# Bltp3a, Bridge-like lipid transfer protein family member 3A in Mus musculus

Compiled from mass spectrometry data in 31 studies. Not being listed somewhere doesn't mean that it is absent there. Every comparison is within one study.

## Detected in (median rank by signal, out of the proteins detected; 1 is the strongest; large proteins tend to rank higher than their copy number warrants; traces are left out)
  kidney tubules	no. 2200 of 6600 (1 study)
  spermatogonia	no. 2200 of 4600 (1 study)
  primary neurons	no. 3300 of 9200 (1 study)
  mini-oocytes	no. 2700 of 6000 (1 study)
  full-grown oocytes	no. 2400 of 4200 (1 study)
  microglia	no. 3400 of 6300 (1 study)
  cerebral cortex	no. 4000 of 7800 (2 studies, 3200 to 4800)
  cultured microglia	no. 4100 of 7000 (1 study)
  embryonic fibroblasts	no. 4700 of 8400 (2 studies, 3800 to 5500)
  CD8+ T cells	no. 4500 of 7700 (2 studies, 4400 to 4500)
  blood progenitor cells	no. 4600 of 8300 (1 study)
  MIN6 cells	no. 4700 of 8300 (1 study)
  hippocampus	no. 4400 of 6600 (1 study)
  kidney	no. 4700 of 7400 (2 studies, 4300 to 5000)
  embryonic stem cells	no. 4600 of 7200 (1 study)
  brain	no. 4600 of 6900 (3 studies, 4500 to 5000)
  lung fibroblasts	no. 4700 of 7100 (1 study)
  lung	no. 5500 of 9700 (1 study)
  pancreas	no. 5000 of 7900 (1 study)
  testis	no. 5400 of 8600 (1 study)
  hippocampal neurons	no. 5300 of 8000 (1 study)
  gonadal white adipocytes	no. 5300 of 7600 (1 study)

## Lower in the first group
  Myc knockout vs control — splenic follicular B cells from mice, sorted and activated in culture with anti-IgM and IL-4 for 24 h — 1.6× (n=3)

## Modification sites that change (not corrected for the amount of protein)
  S1095 phosphorylation (B2KF50): dexamethasone vs untreated, both unstimulated — mouse 3T3-L1 adipocytes differentiated in culture — 1.7× lower (n=4)
  S1098 phosphorylation (B2KF50): dexamethasone vs untreated, both unstimulated — mouse 3T3-L1 adipocytes differentiated in culture — 1.7× lower (n=4)
  S430 phosphorylation (B2KF50): BCNU and auranofin (2 h) vs untreated, both stimulated with insulin — 3T3-L1 adipocytes differentiated in culture from fibroblasts — 2.1× lower (n=4)
  S430 phosphorylation (B2KF50): insulin stimulation vs no insulin, both untreated — 3T3-L1 adipocytes differentiated in culture from fibroblasts — 17× higher (n=4)
  S430 phosphorylation (B2KF50): insulin (100 nM, 10 min) vs no insulin, in control cells — mouse 3T3-L1 adipocytes differentiated in culture — 36× higher (n=6)
  S430 phosphorylation (B2KF50): insulin (100 nM, 10 min) vs no insulin, in dexamethasone-treated cells — mouse 3T3-L1 adipocytes differentiated in culture — quantified only in dex insulin (n=4)
  S430 phosphorylation (B2KF50): insulin (100 nM, 10 min) vs no insulin, in antimycin A-treated cells — mouse 3T3-L1 adipocytes differentiated in culture — 47× higher (n=4)
  S430 phosphorylation (B2KF50): chronic insulin vs untreated, both insulin-stimulated — mouse 3T3-L1 adipocytes differentiated in culture — 3.2× lower (n=4)
  S753 phosphorylation (B2KF50): dexamethasone vs untreated, both insulin-stimulated — mouse 3T3-L1 adipocytes differentiated in culture — 3.8× higher (n=4)
  S753 phosphorylation (B2KF50): antimycin A vs untreated, both insulin-stimulated — mouse 3T3-L1 adipocytes differentiated in culture — 7.1× higher (n=4)
  S778 phosphorylation (B2KF50): human ULK1 re-expression vs vector control, both starved in HBSS — ULK1/ULK2 double knockout mouse embryonic fibroblasts — 17× higher (n=5)
  S920 phosphorylation (B2KF50): pilocarpine-induced status epilepticus vs mock treatment, both 24 h after, diazepam given to both — hippocampus of adult male C57BL/6N mice — 1.6× higher (n=4)
  S929 phosphorylation (B2KF50): dexamethasone vs untreated, both unstimulated — mouse 3T3-L1 adipocytes differentiated in culture — 1.7× lower (n=4)
  S929 phosphorylation (B2KF50): TNF vs untreated, both unstimulated — mouse 3T3-L1 adipocytes differentiated in culture — 1.7× lower (n=4)
  S936 phosphorylation (B2KF50): dexamethasone vs untreated, both insulin-stimulated — mouse 3T3-L1 adipocytes differentiated in culture — 2.5× lower (n=4)
  S936 phosphorylation (B2KF50): dexamethasone vs untreated, both unstimulated — mouse 3T3-L1 adipocytes differentiated in culture — 2.5× lower (n=4)
  S942 phosphorylation (B2KF50): dexamethasone vs untreated, both insulin-stimulated — mouse 3T3-L1 adipocytes differentiated in culture — 1.6× lower (n=4)
  S942 phosphorylation (B2KF50): dexamethasone vs untreated, both unstimulated — mouse 3T3-L1 adipocytes differentiated in culture — 1.8× lower (n=4)